## Neurospora crassa ck-1a non-specific serine/threonine protein kinase

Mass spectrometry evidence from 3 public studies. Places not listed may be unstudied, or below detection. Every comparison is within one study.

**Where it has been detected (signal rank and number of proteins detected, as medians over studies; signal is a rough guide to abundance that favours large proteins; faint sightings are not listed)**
- cultured cells | #430 of 3200 (2 studies, 270 to 590)
- mycelium | #480 of 3600 (1 study)
- conidia | #670 of 3600 (1 study)